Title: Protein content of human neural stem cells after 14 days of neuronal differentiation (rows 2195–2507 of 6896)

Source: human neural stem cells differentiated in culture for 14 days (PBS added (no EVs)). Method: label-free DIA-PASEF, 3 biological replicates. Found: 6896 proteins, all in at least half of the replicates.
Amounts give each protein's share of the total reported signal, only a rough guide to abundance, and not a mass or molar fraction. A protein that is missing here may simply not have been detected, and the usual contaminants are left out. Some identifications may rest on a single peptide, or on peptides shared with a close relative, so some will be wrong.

gene name	description	abundance (ppm)
NDUFA5	NADH dehydrogenase [ubiquinone] 1 alpha subcomplex subunit 5	64
TNFRSF10B	Tumor necrosis factor receptor superfamily member 10B	64
FAM169A	Soluble lamin-associated protein of 75 kDa	64
GPRIN1	G protein-regulated inducer of neurite outgrowth 1	64
SARS2	Serine--tRNA ligase, mitochondrial	64
SRSF5	Serine/arginine-rich splicing factor 5	64
CDK2	Cyclin-dependent kinase 2	64
SAP130	Histone deacetylase complex subunit SAP130	64
CALD1	Caldesmon	64
PPP6R3	Serine/threonine-protein phosphatase 6 regulatory subunit 3	64
RPS6KA3	Ribosomal protein S6 kinase alpha-3	64
MRPL15	Large ribosomal subunit protein uL15m	64
EFNB3	Ephrin-B3	63
AGAP3	Arf-GAP with GTPase, ANK repeat and PH domain-containing protein 3	63
SRP72	Signal recognition particle subunit SRP72	63
CDC42BPB	Serine/threonine-protein kinase MRCK beta	63
RAF1	RAF proto-oncogene serine/threonine-protein kinase	63
P4HA1	Prolyl 4-hydroxylase subunit alpha-1	63
DNAJA3	DnaJ homolog subfamily A member 3, mitochondrial	63
RNF20	E3 ubiquitin-protein ligase BRE1A	63
NUP37	Nucleoporin Nup37	63
TIAL1	Nucleolysin TIAR	63
MRPS7	Small ribosomal subunit protein uS7m	63
ARL6IP1	ADP-ribosylation factor-like protein 6-interacting protein 1	63
PPP4C	Serine/threonine-protein phosphatase 4 catalytic subunit	63
GLUL	Glutamine synthetase	63
PGM2	Phosphopentomutase	63
ZC3H15	Zinc finger CCCH domain-containing protein 15	63
ILKAP	Integrin-linked kinase-associated serine/threonine phosphatase 2C	63
NCK2	Cytoplasmic protein NCK2	63
ATP6V1G1	V-type proton ATPase subunit G 1	63
MECP2	Methyl-CpG-binding protein 2	63
SPNS1	Protein spinster homolog 1	63
IGLON5	IgLON family member 5	63
GFRA1	GDNF family receptor alpha-1	63
CNTN2	Contactin-2	63
ZC3H14	Zinc finger CCCH domain-containing protein 14	63
RBBP5	Retinoblastoma-binding protein 5	63
DDX18	ATP-dependent RNA helicase DDX18	63
RAB3GAP2	Rab3 GTPase-activating protein non-catalytic subunit	62
KIF3A	Kinesin-like protein KIF3A	62
GTF3C3	General transcription factor 3C polypeptide 3	62
KCTD5	BTB/POZ domain-containing protein KCTD5	62
BTAF1	TATA-binding protein-associated factor 172	62
CRELD1	Protein disulfide isomerase CRELD1	62
NDRG2	Protein NDRG2	62
SMCHD1	Structural maintenance of chromosomes flexible hinge domain-containing protein 1	62
TUBGCP2	Gamma-tubulin complex component 2	62
CD276	CD276 antigen	62
SLC35F6	Solute carrier family 35 member F6	62
LANCL2	LanC-like protein 2	62
RAI14	Ankycorbin	62
STAU1	Double-stranded RNA-binding protein Staufen homolog 1	62
SNAPIN	SNARE-associated protein Snapin	62
MT-ND6	NADH-ubiquinone oxidoreductase chain 6	62
RRP1	Ribosomal RNA processing protein 1 homolog A	62
ANAPC7	Anaphase-promoting complex subunit 7	62
EPN1	Epsin-1	62
VPS45	Vacuolar protein sorting-associated protein 45	62
RANBP6	Ran-binding protein 6	62
FXR2	RNA-binding protein FXR2	62
PRR36	Proline-rich protein 36	62
CD81	CD81 antigen	62
MARK3	MAP/microtubule affinity-regulating kinase 3	62
AGPAT5	1-acyl-sn-glycerol-3-phosphate acyltransferase epsilon	61
UMPS	Uridine 5'-monophosphate synthase	61
TRIP12	E3 ubiquitin-protein ligase TRIP12	61
PTPN23	Tyrosine-protein phosphatase non-receptor type 23	61
UBQLN4	Ubiquilin-4	61
MDK	Midkine	61
CEMIP2	Cell surface hyaluronidase CEMIP2	61
EIPR1	EARP and GARP complex-interacting protein 1	61
HECTD4	Probable E3 ubiquitin-protein ligase HECTD4	61
SFRP2	Secreted frizzled-related protein 2	61
METTL9	Protein-L-histidine N-pros-methyltransferase	61
PPIG	Peptidyl-prolyl cis-trans isomerase G	61
JAM2	Junctional adhesion molecule B	61
PMVK	Phosphomevalonate kinase	61
RUFY1	RUN and FYVE domain-containing protein 1	61
MRPL17	Large ribosomal subunit protein bL17m	61
THOC3	THO complex subunit 3	61
EPM2AIP1	EPM2A-interacting protein 1	61
SUCLG2	Succinate--CoA ligase [GDP-forming] subunit beta, mitochondrial	61
FUCA1	Tissue alpha-L-fucosidase	61
PFKP	ATP-dependent 6-phosphofructokinase, platelet type	61
PNPT1	Polyribonucleotide nucleotidyltransferase 1, mitochondrial	61
ISLR2	Immunoglobulin superfamily containing leucine-rich repeat protein 2	61
CD99	CD99 antigen	60
RNF214	RING finger protein 214	60
VPS13D	Intermembrane lipid transfer protein VPS13D	60
PEX11B	Peroxisomal membrane protein 11B	60
SUPT6H	Transcription elongation factor SPT6	60
GYS1	Glycogen [starch] synthase, muscle	60
MSI2	RNA-binding protein Musashi homolog 2	60
CACHD1	VWFA and cache domain-containing protein 1	60
TTYH1	Protein tweety homolog 1	60
LAMTOR5	Ragulator complex protein LAMTOR5	60
GEMIN5	Gem-associated protein 5	60
KDM3B	Lysine-specific demethylase 3B	60
CPSF3	Cleavage and polyadenylation specificity factor subunit 3	60
MRPL44	Large ribosomal subunit protein mL44	60
NRXN1	Neurexin-1	60
FLNC	Filamin-C	60
MRPS16	Small ribosomal subunit protein bS16m	60
ZFTRAF1	Zinc finger TRAF-type-containing protein 1	60
ITGA6	Integrin alpha-6	60
MRPS23	Small ribosomal subunit protein mS23	60
ITGAV	Integrin alpha-V	60
CADPS	Calcium-dependent secretion activator 1	60
NECTIN1	Nectin-1	60
SNX12	Sorting nexin-12	60
GAPVD1	GTPase-activating protein and VPS9 domain-containing protein 1	60
PIP4P1	Type 1 phosphatidylinositol 4,5-bisphosphate 4-phosphatase	60
PHF2	Lysine-specific demethylase PHF2	60
RAB39B	Ras-related protein Rab-39B	60
STK24	Serine/threonine-protein kinase 24	60
RMDN1	Regulator of microtubule dynamics protein 1	60
VASP	Vasodilator-stimulated phosphoprotein	60
ALDOC	Fructose-bisphosphate aldolase C	60
WLS	Protein wntless homolog	60
SAP18	Histone deacetylase complex subunit SAP18	60
DUSP3	Dual specificity protein phosphatase 3	60
CYTH2	Cytohesin-2	60
EXOSC10	Exosome complex component 10	60
COX7A2L	Cytochrome c oxidase subunit 7A2-like, mitochondrial	60
ECPAS	Proteasome adapter and scaffold protein ECM29	60
SCYL1	N-terminal kinase-like protein	60
GNAZ	Guanine nucleotide-binding protein G(z) subunit alpha	60
NUP50	Nuclear pore complex protein Nup50	59
CHMP4B	Charged multivesicular body protein 4b	59
SMC2	Structural maintenance of chromosomes protein 2	59
DNMT3A	DNA (cytosine-5)-methyltransferase 3A	59
GTF2A1	Transcription initiation factor IIA subunit 1	59
GET4	Golgi to ER traffic protein 4 homolog	59
TSC22D3	TSC22 domain family protein 3	59
YES1	Tyrosine-protein kinase Yes	59
AKT1	RAC-alpha serine/threonine-protein kinase	59
GTF2B	Transcription initiation factor IIB	59
PDS5B	Sister chromatid cohesion protein PDS5 homolog B	59
DNAJC7	DnaJ homolog subfamily C member 7	59
BABAM2	BRISC and BRCA1-A complex member 2	59
RAB5A	Ras-related protein Rab-5A	59
PDHX	Pyruvate dehydrogenase protein X component, mitochondrial	59
GLS	Glutaminase kidney isoform, mitochondrial	59
ASNS	Asparagine synthetase [glutamine-hydrolyzing]	59
ECHDC1	Ethylmalonyl-CoA decarboxylase	59
HIBCH	3-hydroxyisobutyryl-CoA hydrolase, mitochondrial	59
HEXB	Beta-hexosaminidase subunit beta	59
BCL7C	B-cell CLL/lymphoma 7 protein family member C	59
DPF1	Zinc finger protein neuro-d4	59
PBRM1	Protein polybromo-1	59
LAMB1	Laminin subunit beta-1	59
POLR2D	DNA-directed RNA polymerase II subunit RPB4	59
SDF2L1	Stromal cell-derived factor 2-like protein 1	59
DIDO1	Death-inducer obliterator 1	59
STAG2	Cohesin subunit SA-2	59
DIP2B	Disco-interacting protein 2 homolog B	59
GRIPAP1	GRIP1-associated protein 1	59
GFPT1	Glutamine--fructose-6-phosphate aminotransferase [isomerizing] 1	59
DKC1	H/ACA ribonucleoprotein complex subunit DKC1	59
SH3GLB2	Endophilin-B2	59
BPNT2	Golgi-resident adenosine 3',5'-bisphosphate 3'-phosphatase	59
EFHD2	EF-hand domain-containing protein D2	59
RASA1	Ras GTPase-activating protein 1	59
CHMP6	Charged multivesicular body protein 6	58
PEX14	Peroxisomal membrane protein PEX14	58
ABR	Active breakpoint cluster region-related protein	58
AP3B2	AP-3 complex subunit beta-2	58
CUL1	Cullin-1	58
LIMCH1	LIM and calponin homology domains-containing protein 1	58
SORD	Sorbitol dehydrogenase	58
PGAP1	GPI inositol-deacylase	58
LRRN1	Leucine-rich repeat neuronal protein 1	58
GMPR2	GMP reductase 2	58
WIPI2	WD repeat domain phosphoinositide-interacting protein 2	58
WNK1	Serine/threonine-protein kinase WNK1	58
TWF1	Twinfilin-1	58
SNCA	Alpha-synuclein	58
PNKD	Probable thioesterase PNKD	58
TMEM184C	Transmembrane protein 184C	58
ALDH16A1	Aldehyde dehydrogenase family 16 member A1	58
LRRFIP2	Leucine-rich repeat flightless-interacting protein 2	58
STAG1	Cohesin subunit SA-1	58
ARSB	Arylsulfatase B	58
VEZT	Vezatin	58
PLS3	Plastin-3	58
CEPT1	Choline/ethanolaminephosphotransferase 1	58
SHROOM3	Protein Shroom3	57
KIF21B	Kinesin-like protein KIF21B	57
EIF2B3	Translation initiation factor eIF2B subunit gamma	57
KHDRBS3	KH domain-containing, RNA-binding, signal transduction-associated protein 3	57
BAIAP2	BAR/IMD domain-containing adapter protein 2	57
FNBP1L	Formin-binding protein 1-like	57
SNX27	Sorting nexin-27	57
LIG3	DNA ligase 3	57
NDUFS5	NADH dehydrogenase [ubiquinone] iron-sulfur protein 5	57
STX8	Syntaxin-8	57
PCYOX1L	Prenylcysteine oxidase 1-like	57
GOLPH3	Golgi phosphoprotein 3	57
CD2BP2	CD2 antigen cytoplasmic tail-binding protein 2	57
KBTBD11	Kelch repeat and BTB domain-containing protein 11	57
YIPF4	Protein YIPF4	57
EXOSC4	Exosome complex component RRP41	57
PSMG2	Proteasome assembly chaperone 2	57
GFUS	GDP-L-fucose synthase	57
FMNL2	Formin-like protein 2	57
NARS2	Asparaginyl-tRNA synthetase	57
FLII	Protein flightless-1 homolog	57
CDC34	Ubiquitin-conjugating enzyme E2 R1	57
COL6A3	Collagen alpha-3(VI) chain	57
MRPL39	Large ribosomal subunit protein mL39	57
NRDC	Nardilysin	57
DDT	D-dopachrome decarboxylase	57
SGTB	Small glutamine-rich tetratricopeptide repeat-containing protein beta	57
MRPS28	Small ribosomal subunit protein bS1m	57
RFT1	Man(5)GlcNAc(2)-PP-dolichol translocation protein RFT1	57
PTPRD	Receptor-type tyrosine-protein phosphatase delta	57
GTF2F1	General transcription factor IIF subunit 1	57
MECR	Enoyl-[acyl-carrier-protein] reductase, mitochondrial	57
ATOX1	Copper transport protein ATOX1	57
GCDH	Glutaryl-CoA dehydrogenase, mitochondrial	57
DIS3	Exosome complex exonuclease RRP44	57
MAPK3	Mitogen-activated protein kinase 3	57
VPS11	Vacuolar protein sorting-associated protein 11 homolog	57
SF3B5	Splicing factor 3B subunit 5	57
NOP2	28S rRNA (cytosine(4447)-C(5))-methyltransferase	57
GRIP1	Glutamate receptor-interacting protein 1	56
SCAMP4	Secretory carrier-associated membrane protein 4	56
GLYR1	Cytokine-like nuclear factor N-PAC	56
MAP2K4	Dual specificity mitogen-activated protein kinase kinase 4	56
STK26	Serine/threonine-protein kinase 26	56
PAK3	Serine/threonine-protein kinase PAK 3	56
ZC3H4	Zinc finger CCCH domain-containing protein 4	56
ARFGAP1	ADP-ribosylation factor GTPase-activating protein 1	56
FARP1	FERM, ARHGEF and pleckstrin domain-containing protein 1	56
NDUFA12	NADH dehydrogenase [ubiquinone] 1 alpha subcomplex subunit 12	56
NSUN2	RNA cytosine C(5)-methyltransferase NSUN2	56
ACAA1	3-ketoacyl-CoA thiolase, peroxisomal	56
HMOX2	Heme oxygenase 2	56
KDSR	3-ketodihydrosphingosine reductase	56
CELF3	CUGBP Elav-like family member 3	56
FGFBP3	Fibroblast growth factor-binding protein 3	56
CHMP5	Charged multivesicular body protein 5	56
HOXB9	Homeobox protein Hox-B9	56
MCU	Calcium uniporter protein, mitochondrial	56
MRPL43	Large ribosomal subunit protein mL43	56
DMXL2	DmX-like protein 2	56
THOC1	THO complex subunit 1	56
ROBO1	Roundabout homolog 1	56
MRPL46	Large ribosomal subunit protein mL46	56
MYL6B	Myosin light chain 6B	56
SCAMP3	Secretory carrier-associated membrane protein 3	56
APH1A	Gamma-secretase subunit APH-1A	56
RRP9	U3 small nucleolar RNA-interacting protein 2	56
ATG7	Ubiquitin-like modifier-activating enzyme ATG7	56
DDX47	Probable ATP-dependent RNA helicase DDX47	55
DARS2	Aspartate--tRNA ligase, mitochondrial	55
MRPS10	Small ribosomal subunit protein uS10m	55
IGBP1	Immunoglobulin-binding protein 1	55
SFT2D3	Vesicle transport protein SFT2C	55
NUP188	Nucleoporin NUP188	55
THOC6	THO complex subunit 6	55
AGRN	Agrin	55
ADISSP	Adipose-secreted signaling protein	55
PXMP2	Peroxisomal membrane protein 2	55
TIGAR	Fructose-2,6-bisphosphatase TIGAR	55
ERLIN1	Erlin-1	55
C12orf57	Protein C10	55
CHCHD2	Coiled-coil-helix-coiled-coil-helix domain-containing protein 2	55
ADNP	Activity-dependent neuroprotector homeobox protein	55
LPCAT1	Lysophosphatidylcholine acyltransferase 1	55
NUP153	Nuclear pore complex protein Nup153	55
CCDC50	Coiled-coil domain-containing protein 50	55
GSK3A	Glycogen synthase kinase-3 alpha	55
SIGMAR1	Sigma non-opioid intracellular receptor 1	55
TMED2	Transmembrane emp24 domain-containing protein 2	55
RIC8A	Chaperone Ric-8A	55
YME1L1	ATP-dependent zinc metalloprotease YME1L1	55
SELENOT	Thioredoxin reductase-like selenoprotein T	55
GSTZ1	Maleylacetoacetate isomerase	55
CPVL	Probable serine carboxypeptidase CPVL	55
STRIP1	Striatin-interacting protein 1	55
DFFA	DNA fragmentation factor subunit alpha	55
DERA	Deoxyribose-phosphate aldolase	55
CSTF2T	Cleavage stimulation factor subunit 2 tau variant	55
CACNA2D2	Voltage-dependent calcium channel subunit alpha-2/delta-2	55
ARPP19	cAMP-regulated phosphoprotein 19	55
VAC14	Protein VAC14 homolog	55
WBP2	WW domain-binding protein 2	55
GSN	Gelsolin	55
ROCK2	Rho-associated protein kinase 2	54
PSEN1	Presenilin-1	54
QRICH1	Transcriptional regulator QRICH1	54
FAM171A1	Protein FAM171A1	54
NDUFAF4	NADH dehydrogenase [ubiquinone] 1 alpha subcomplex assembly factor 4	54
CDC16	Cell division cycle protein 16 homolog	54
NUFIP2	FMR1-interacting protein NUFIP2	54
PPWD1	Peptidylprolyl isomerase domain and WD repeat-containing protein 1	54
RP2	Protein XRP2	54
ABHD12	Lysophosphatidylserine lipase ABHD12	54
ORC4	Origin recognition complex subunit 4	54
VTI1B	Vesicle transport through interaction with t-SNAREs homolog 1B	54
MT-ATP8	ATP synthase F(0) complex subunit 8	54
TIMM23	Mitochondrial import inner membrane translocase subunit Tim23	54
SEH1L	Nucleoporin SEH1	54
MYCBP	c-Myc-binding protein	54
TCAF1	TRPM8 channel-associated factor 1	54
SPIN1	Spindlin-1	54
HINT2	Adenosine 5'-monophosphoramidase HINT2	54
PBX3	Pre-B-cell leukemia transcription factor 3	54
TIMM10	Mitochondrial import inner membrane translocase subunit Tim10	54
EIF1AY	Eukaryotic translation initiation factor 1A, Y-chromosomal	54
DNMT1	DNA (cytosine-5)-methyltransferase 1	54